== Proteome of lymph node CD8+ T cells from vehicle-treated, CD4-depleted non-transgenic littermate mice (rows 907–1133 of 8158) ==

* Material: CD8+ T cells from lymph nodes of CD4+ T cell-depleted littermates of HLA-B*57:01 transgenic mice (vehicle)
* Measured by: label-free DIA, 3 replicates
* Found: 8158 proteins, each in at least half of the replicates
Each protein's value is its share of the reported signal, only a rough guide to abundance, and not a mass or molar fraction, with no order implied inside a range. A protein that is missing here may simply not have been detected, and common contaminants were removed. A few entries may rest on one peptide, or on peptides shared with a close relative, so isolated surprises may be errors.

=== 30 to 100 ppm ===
* Aak1 – AP2-associated protein kinase 1 [Q3UHJ0]
* Aars1 – Alanine--tRNA ligase, cytoplasmic [Q8BGQ7]
* Abcf1 – ATP-binding cassette sub-family F member 1 [Q6P542]
* Abcf2 – ATP-binding cassette sub-family F member 2 [Q99LE6]
* Ablim1 – Actin-binding LIM protein 1 [Q8K4G5]
* Acad9 – Complex I assembly factor ACAD9, mitochondrial [Q8JZN5]
* Acrbp – Acrosin-binding protein [Q3V140]
* Adgre5 – Adhesion G protein-coupled receptor E5 [Q9Z0M6]
* Adi1 – Acireductone dioxygenase [Q99JT9]
* Adk – Adenosine kinase [P55264]
* Adpgk – ADP-dependent glucokinase [Q8VDL4]
* Adss2 – Adenylosuccinate synthetase isozyme 2 [P46664]
* Aifm1 – Apoptosis-inducing factor 1, mitochondrial [Q9Z0X1]
* Ankrd44 – Serine/threonine-protein phosphatase 6 regulatory ankyrin repeat subunit B [B2RXR6]
* Anxa7 – Annexin A7 [Q07076]
* Apmap – Adipocyte plasma membrane-associated protein [Q9D7N9]
* Apool – MICOS complex subunit Mic27 [Q78IK4]
* Arhgap15 – Rho GTPase-activating protein 15 [Q811M1]
* Arl1 – ADP-ribosylation factor-like protein 1 [P61211]
* Atp5mc2/Atp5mc3/Atp5mc1 – ATP synthase F(0) complex subunit C2, mitochondrial [P56383]
* Atp5mg – ATP synthase F(0) complex subunit g, mitochondrial [Q9CPQ8]
* Bacc1 – BPTF-associated chromatin complex component 1 [Q9DCT6]
* Bak1 – Bcl-2 homologous antagonist/killer [O08734]
* Bcap31 – B-cell receptor-associated protein 31 [Q61335]
* Bola2 – BolA-like protein 2 [Q8BGS2]
* Ca2 – Carbonic anhydrase 2 [P00920]
* Cad – Multifunctional protein CAD [B2RQC6]
* Capn1 – Calpain-1 catalytic subunit [O35350]
* Cast – Calpastatin [P51125]
* Cat – Catalase [P24270]
* Ccar1 – Cell division cycle and apoptosis regulator protein 1 [Q8CH18]
* Ccr7 – C-C chemokine receptor type 7 [P47774]
* Cd247 – T-cell surface glycoprotein CD3 zeta chain [P24161]
* Cdc37 – Hsp90 co-chaperone Cdc37 [Q61081]
* Cenpa – Histone H3-like centromeric protein A [O35216]
* Cggbp1 – CGG triplet repeat-binding protein 1 [Q8BHG9]
* Clint1 – Clathrin interactor 1 [Q99KN9]
* Clta – Clathrin light chain A [O08585]
* Cog2 – Conserved oligomeric Golgi complex subunit 2 [Q921L5]
* Colgalt1 – Procollagen galactosyltransferase 1 [Q8K297]
* Copg1 – Coatomer subunit gamma-1 [Q9QZE5]
* Copz1 – Coatomer subunit zeta-1 [P61924]
* Cpox – Oxygen-dependent coproporphyrinogen-III oxidase, mitochondrial [P36552]
* Crip1 – Cysteine-rich protein 1 [P63254]
* Crkl – Crk-like protein [P47941]
* Cse1l – Exportin-2 [Q9ERK4]
* Ctcf – Transcriptional repressor CTCF [Q61164]
* Ctsb – Cathepsin B [P10605]
* Ctsz – Cathepsin Z [Q9WUU7]
* Dbt – Lipoamide acyltransferase component of branched-chain alpha-keto acid dehydrogenase complex, mitochondrial [P53395]
* Ddx46 – Probable ATP-dependent RNA helicase DDX46 [Q569Z5]
* Dgka – Diacylglycerol kinase alpha [O88673]
* Diaph1 – Protein diaphanous homolog 1 [O08808]
* Dnpep – Aspartyl aminopeptidase [Q9Z2W0]
* Dpp4 – Dipeptidyl peptidase 4 [P28843]
* Ebna1bp2 – Probable rRNA-processing protein EBP2 [Q9D903]
* Eif2s2 – Eukaryotic translation initiation factor 2 subunit 2 [Q99L45]
* Eif3h – Eukaryotic translation initiation factor 3 subunit H [Q91WK2]
* Eif4e – Eukaryotic translation initiation factor 4E [P63073]
* Eif4h – Eukaryotic translation initiation factor 4H [Q9WUK2]
* Eif5 – Eukaryotic translation initiation factor 5 [P59325]
* Eif5b – Eukaryotic translation initiation factor 5B [Q05D44]
* Eloc – Elongin-C [P83940]
* Emd – Emerin [O08579]
* Eml4 – Echinoderm microtubule-associated protein-like 4 [Q3UMY5]
* Epsti1 – Epithelial-stromal interaction protein 1 [Q8VDI1]
* Erh – Enhancer of rudimentary homolog [P84089]
* Ermp1 – Endoplasmic reticulum metallopeptidase 1 [Q3UVK0]
* Etf1 – Eukaryotic peptide chain release factor subunit 1 [Q8BWY3]
* Etfdh – Electron transfer flavoprotein-ubiquinone oxidoreductase, mitochondrial [Q921G7]
* Exoc2 – Exocyst complex component 2 [Q9D4H1]
* Exoc5 – Exocyst complex component 5 [Q3TPX4]
* Exosc6 – Exosome complex component MTR3 [Q8BTW3]
* Exosc7 – Exosome complex exonuclease RRP42 [Q9D0M0]
* Farsb – Phenylalanine--tRNA ligase beta subunit [Q9WUA2]
* Fdxr – NADPH:adrenodoxin oxidoreductase, mitochondrial [Q61578]
* Foxk1 – Forkhead box protein K1 [P42128]
* Ftl1 – Ferritin light chain 1 [P29391]
* Fxyd5 – FXYD domain-containing ion transport regulator 5 [P97808]
* Galk1 – Galactokinase [Q9R0N0]
* Glo1 – Lactoylglutathione lyase [Q9CPU0]
* Glrx3 – Glutaredoxin-3 [Q9CQM9]
* Gls – Glutaminase kidney isoform, mitochondrial [D3Z7P3]
* Gltp – Glycolipid transfer protein [Q9JL62]
* Gmfb – Glia maturation factor beta [Q9CQI3]
* Gmppb – Mannose-1-phosphate guanylyltransferase catalytic subunit beta [Q8BTZ7]
* Gnb1 – Guanine nucleotide-binding protein G(I)/G(S)/G(T) subunit beta-1 [P62874]
* Gng2 – Guanine nucleotide-binding protein G(I)/G(S)/G(O) subunit gamma-2 [P63213]
* Gnpda1 – Glucosamine-6-phosphate deaminase 1 [O88958]
* Gpx4 – Phospholipid hydroperoxide glutathione peroxidase GPX4 [O70325]
* Grk2 – Beta-adrenergic receptor kinase 1 [Q99MK8]
* H2-Aa – H-2 class II histocompatibility antigen, A-B alpha chain [P14434]
* Hacd3 – Very-long-chain (3R)-3-hydroxyacyl-CoA dehydratase 3 [Q8K2C9]
* Hdlbp – Vigilin [Q8VDJ3]
* Hm13 – Signal peptide peptidase [Q9D8V0]
* Hmgcl – Hydroxymethylglutaryl-CoA lyase, mitochondrial [P38060]
* Hnrnpdl – Heterogeneous nuclear ribonucleoprotein D-like [Q9Z130]
* Hnrnpll – Heterogeneous nuclear ribonucleoprotein L-like [Q921F4]
* Hsd17b12 – Very-long-chain 3-oxoacyl-CoA reductase [O70503]
* Hsph1 – Heat shock protein 105 kDa [Q61699]
* Hyou1 – Hypoxia up-regulated protein 1 [Q9JKR6]
* Igtp – Immunity-related GTPase family M protein 3 [Q9DCE9]
* Ilf2 – Interleukin enhancer-binding factor 2 [Q9CXY6]
* Ilkap – Integrin-linked kinase-associated serine/threonine phosphatase 2C [Q8R0F6]
* Imp4 – U3 small nucleolar ribonucleoprotein protein IMP4 [Q8VHZ7]
* Impdh2 – Inosine-5'-monophosphate dehydrogenase 2 [P24547]
* Itpa – Inosine triphosphate pyrophosphatase [Q9D892]
* Itpr3 – Inositol 1,4,5-trisphosphate-gated calcium channel ITPR3 [P70227]
* Kri1 – Protein KRI1 homolog [Q8VDQ9]
* Lat – Linker for activation of T-cells family member 1 [O54957]
* Letm1 – Mitochondrial proton/calcium exchanger protein [Q9Z2I0]
* Lrpprc – Leucine-rich PPR motif-containing protein, mitochondrial [Q6PB66]
* Lrrc47 – Leucine-rich repeat-containing protein 47 [Q505F5]
* Lsm2 – U6 snRNA-associated Sm-like protein LSm2 [O35900]
* Ly6c2 – Lymphocyte antigen 6C2 [P0CW03]
* Lypla2 – Acyl-protein thioesterase 2 [Q9WTL7]
* M6pr – Cation-dependent mannose-6-phosphate receptor [P24668]
* Mapk3 – Mitogen-activated protein kinase 3 [Q63844]
* Mcm2 – DNA replication licensing factor MCM2 [P97310]
* Mecp2 – Methyl-CpG-binding protein 2 [Q9Z2D6]
* Mien1 – Migration and invasion enhancer 1 [Q9CQ86]
* Mob2 – MOB kinase activator 2 [Q8VI63]
* Mrto4 – mRNA turnover protein 4 homolog [Q9D0I8]
* mt-Nd3 – NADH-ubiquinone oxidoreductase chain 3 [P03899]
* Mtap – S-methyl-5'-thioadenosine phosphorylase [Q9CQ65]
* Mtarc2 – Mitochondrial amidoxime reducing component 2 [Q922Q1]
* Mtco1 – Cytochrome c oxidase subunit 1 [P00397]
* Naa15 – N-alpha-acetyltransferase 15, NatA auxiliary subunit [Q80UM3]
* Napa – Alpha-soluble NSF attachment protein [Q9DB05]
* Ncbp1 – Nuclear cap-binding protein subunit 1 [Q3UYV9]
* Ncbp2 – Nuclear cap-binding protein subunit 2 [Q9CQ49]
* Ncor2 – Nuclear receptor corepressor 2 [Q9WU42]
* Ndufb2 – NADH dehydrogenase [ubiquinone] 1 beta subcomplex subunit 2, mitochondrial [Q9CPU2]
* Ndufb8 – NADH dehydrogenase [ubiquinone] 1 beta subcomplex subunit 8, mitochondrial [Q9D6J5]
* Ndufv1 – NADH dehydrogenase [ubiquinone] flavoprotein 1, mitochondrial [Q91YT0]
* Nedd8 – Ubiquitin-like protein NEDD8 [P29595]
* Nfkb1 – Nuclear factor NF-kappa-B p105 subunit [P25799]
* Nit2 – Omega-amidase NIT2 [Q9JHW2]
* Nsf – Vesicle-fusing ATPase [P46460]
* Nudc – Nuclear migration protein nudC [O35685]
* Nudt16l1 – Tudor-interacting repair regulator protein [Q8VHN8]
* Nup98 – Nuclear pore complex protein Nup98-Nup96 [Q6PFD9]
* Ostf1 – Osteoclast-stimulating factor 1 [Q62422]
* Oxsr1 – Serine/threonine-protein kinase OSR1 [Q6P9R2]
* Pacs1 – Phosphofurin acidic cluster sorting protein 1 [Q8K212]
* Pcca – Propionyl-CoA carboxylase alpha chain, mitochondrial [Q91ZA3]
* Pcyt2 – Ethanolamine-phosphate cytidylyltransferase [Q922E4]
* Pdcd11 – Protein RRP5 homolog [Q6NS46]
* Pdcd6 – Programmed cell death protein 6 [P12815]
* Pds5a – Sister chromatid cohesion protein PDS5 homolog A [Q6A026]
* Pds5b – Sister chromatid cohesion protein PDS5 homolog B [Q4VA53]
* Pdxk – Pyridoxal kinase [Q8K183]
* Pfdn1 – Prefoldin subunit 1 [Q9CWM4]
* Pgrmc2 – Membrane-associated progesterone receptor component 2 [Q80UU9]
* Phf5a – PHD finger-like domain-containing protein 5A [P83870]
* Plpbp – Pyridoxal phosphate homeostasis protein [Q9Z2Y8]
* Pnn – Pinin [O35691]
* Polb – DNA polymerase beta [Q8K409]
* Polr2a – DNA-directed RNA polymerase II subunit RPB1 [P08775]
* Polr2c – DNA-directed RNA polymerase II subunit RPB3 [P97760]
* Ppil1 – Peptidyl-prolyl cis-trans isomerase-like 1 [Q9D0W5]
* Ppp1r12a – Protein phosphatase 1 regulatory subunit 12A [Q9DBR7]
* Pqbp1 – Polyglutamine-binding protein 1 [Q91VJ5]
* Prep – Prolyl endopeptidase [Q9QUR6]
* Prmt5 – Protein arginine N-methyltransferase 5 [Q8CIG8]
* Psmc6 – 26S proteasome regulatory subunit 10B [P62334]
* Psmd12 – 26S proteasome non-ATPase regulatory subunit 12 [Q9D8W5]
* Psmd6 – 26S proteasome non-ATPase regulatory subunit 6 [Q99JI4]
* Psmg1 – Proteasome assembly chaperone 1 [Q9JK23]
* Q8WUR0 – Protein C19orf12 homolog
* Qars1 – Glutamine--tRNA ligase [Q8BML9]
* Rab10 – Ras-related protein Rab-10 [P61027]
* Rab4b – Ras-related protein Rab-4B [Q91ZR1]
* Rabggta – Geranylgeranyl transferase type-2 subunit alpha [Q9JHK4]
* Raver1 – Ribonucleoprotein PTB-binding 1 [Q9CW46]
* Rbm17 – Splicing factor 45 [Q8JZX4]
* Rbm25 – RNA-binding protein 25 [B2RY56]
* Rer1 – Protein RER1 [Q9CQU3]
* Rigi – Antiviral innate immune response receptor RIG-I [Q6Q899]
* Rnf213 – E3 ubiquitin-protein ligase RNF213 [E9Q555]
* Rps23 – Small ribosomal subunit protein uS12 [P62267]
* Rras2 – Ras-related protein R-Ras2 [P62071]
* Sdhc – Succinate dehydrogenase cytochrome b560 subunit, mitochondrial [Q9CZB0]
* Sec22b – Vesicle-trafficking protein SEC22b [O08547]
* Sec23b – Protein transport protein Sec23B [Q9D662]
* Sec61b – Protein transport protein Sec61 subunit beta [Q9CQS8]
* Selenot – Thioredoxin reductase-like selenoprotein T [P62342]
* Sf3b4 – Splicing factor 3B subunit 4 [Q8QZY9]
* Sf3b6 – Splicing factor 3B subunit 6 [P59708]
* Sfxn1 – Sideroflexin-1 [Q99JR1]
* Sh3bp1 – SH3 domain-binding protein 1 [P55194]
* Skic3 – Superkiller complex protein 3 [F8VPK0]
* Skp1 – S-phase kinase-associated protein 1 [Q9WTX5]
* Slc44a2 – Choline transporter-like protein 2 [Q8BY89]
* Smarca4 – SWI/SNF-related matrix-associated actin-dependent regulator of chromatin subfamily A member 4 [Q3TKT4]
* Smc3 – Structural maintenance of chromosomes protein 3 [Q9CW03]
* Smchd1 – Structural maintenance of chromosomes flexible hinge domain-containing protein 1 [Q6P5D8]
* Sms – Spermine synthase [P97355]
* Snw1 – SNW domain-containing protein 1 [Q9CSN1]
* Srsf10 – Serine/arginine-rich splicing factor 10 [Q9R0U0]
* Srsf6 – Serine/arginine-rich splicing factor 6 [Q3TWW8]
* Ssbp1 – Single-stranded DNA-binding protein, mitochondrial [Q9CYR0]
* Sting1 – Stimulator of interferon genes protein [Q3TBT3]
* Sugt1 – Protein SGT1 homolog [Q9CX34]
* Taf9 – Transcription initiation factor TFIID subunit 9 [Q8VI33]
* Tes – Testin [P47226]
* Thop1 – Thimet oligopeptidase [Q8C1A5]
* Thyn1 – Thymocyte nuclear protein 1 [Q91YJ3]
* Tm9sf2 – Transmembrane 9 superfamily member 2 [P58021]
* Tmco1 – Calcium load-activated calcium channel [Q921L3]
* Tor1aip1 – Torsin-1A-interacting protein 1 [Q921T2]
* Tpd52l2 – Tumor protein D54 [Q9CYZ2]
* Tpm4 – Tropomyosin alpha-4 chain [Q6IRU2]
* Tpp2 – Tripeptidyl-peptidase 2 [Q64514]
* Tra2a – Transformer-2 protein homolog alpha [Q6PFR5]
* Trap1 – Heat shock protein 75 kDa, mitochondrial [Q9CQN1]
* Ttll12 – Tubulin--tyrosine ligase-like protein 12 [Q3UDE2]
* Tubgcp3 – Gamma-tubulin complex component 3 [P58854]
* Txndc12 – Thioredoxin domain-containing protein 12 [Q9CQU0]
* Ubl5 – Ubiquitin-like protein 5 [Q9EPV8]
* Vkorc1 – Vitamin K epoxide reductase complex subunit 1 [Q9CRC0]
* Vta1 – Vacuolar protein sorting-associated protein VTA1 homolog [Q9CR26]
* Wdr12 – Ribosome biogenesis protein WDR12 [Q9JJA4]
* Wsb2 – WD repeat and SOCS box-containing protein 2 [O54929]
* Zap70 – Tyrosine-protein kinase ZAP-70 [P43404]
* Zbp1 – Z-DNA-binding protein 1 [Q9QY24]
* Zc3h18 – Zinc finger CCCH domain-containing protein 18 [Q0P678]